**Mus musculus Breast cancer metastasis-suppressor 1 homolog (Brms1) [Q99N20]**

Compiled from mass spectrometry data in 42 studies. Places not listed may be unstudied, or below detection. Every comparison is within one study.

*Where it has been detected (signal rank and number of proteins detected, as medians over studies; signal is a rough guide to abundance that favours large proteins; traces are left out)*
  mast cells — no. 1600 of 6600 (1 study)
  CGR8 cells — no. 2000 of 6000 (1 study)
  activated splenocytes — no. 2600 of 5000 (1 study)
  gastruloids — no. 2800 of 5000 (1 study)
  naive CD4+ T cells — no. 2500 of 3800 (1 study)
  lung neutrophils — no. 2700 of 4200 (1 study)
  neural progenitor cells — no. 3300 of 6300 (1 study)
  T cells — no. 3300 of 5700 (2 studies, 2000 to 4600)
  hematopoietic progenitor cells — no. 3700 of 6600 (1 study)
  γδT17 cells — no. 3600 of 6100 (1 study)
  activated B cells — no. 4300 of 7800 (2 studies, 3600 to 4900)
  CD4+ T cells — no. 4100 of 7100 (5 studies, 3200 to 4800)
  lymph node T cells — no. 4100 of 7000 (1 study)
  embryonic stem cells — no. 4100 of 7200 (5 studies, 3400 to 4600)
  CD8+ T cells — no. 4500 of 6700 (3 studies, 3800 to 5100)
  peritoneal macrophages — no. 4600 of 6800 (1 study)
  colon epithelial cells — no. 5000 of 7300 (2 studies, 4700 to 5200)
  microglia — no. 5100 of 7400 (3 studies, 3900 to 6700)
  blood progenitor cells — no. 5500 of 8300 (1 study)
  testis — no. 5900 of 9500 (2 studies, 4800 to 7000)
  spinal cord macrophages — no. 5600 of 8400 (1 study)

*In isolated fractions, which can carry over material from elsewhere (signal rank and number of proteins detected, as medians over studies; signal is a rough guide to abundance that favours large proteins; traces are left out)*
  embryonic stem cells, chromatin — no. 2100 of 7900 (1 study)

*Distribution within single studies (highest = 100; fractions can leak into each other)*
  microglia 100, cultured microglia 25, BV-2 cells 14
  fractions of neural stem cells: nucleus 100, whole 42, cytosol 38

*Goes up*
  early pachytene vs zygotene spermatocytes — sorted male germ cells from mouse testis — 1.9-fold (n=3)

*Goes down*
  Compound 27 Elovl1 inhibitor (5 days) vs vehicle — cytoplasmic fraction of bone marrow cells from INR leukemic mice co-cultured with bone marrow endothelial cells — 1.6-fold (n=3)
  50 nM rapamycin (40 h) vs DMSO in Elp3 knockout cells — mouse EPP2 pancreatic cancer cells with doxycycline-induced Cas9 — 2-fold (n=5)
  IL-4 vs untreated — cultured primary mouse mast cells — 2.4-fold (n=4)
  IgE and IL-4 vs untreated — cultured primary mouse mast cells — quantified only in untreated (n=4)
  IgE and IL-33 vs untreated — cultured primary mouse mast cells — 4.5-fold (n=4)
  IL-4 and IL-33 vs untreated — cultured primary mouse mast cells — 3.3-fold (n=4)
  IgE, IL-4 and IL-33 vs untreated — cultured primary mouse mast cells — 2.9-fold (n=4)
  zygotene vs leptotene spermatocytes — sorted male germ cells from mouse testis — 2-fold (n=3)
  HDAC1 knockout vs wild type, under classical Th2 polarisation — in vitro polarised CD4+ T cells from spleen and lymph nodes of mice — 1.9-fold (n=4)
  HDAC1 knockout vs wild type, under pathogenic Th2 polarisation — in vitro polarised CD4+ T cells from spleen and lymph nodes of mice — 1.7-fold (n=3)

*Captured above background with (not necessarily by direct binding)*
  TET1 pull-down from wild-type cells vs Tet1 knockout cells — anti-TET1 ChIP-MS pull-downs from mouse embryonic stem cells grown in serum plus LIF — quantified only in wild type (n=3)

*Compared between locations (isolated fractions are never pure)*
  nucleus vs whole cell input — mouse neural stem cells — 2.4-fold higher (n=4)
  nucleus vs cytosol — mouse neural stem cells — 2.6-fold higher (n=4)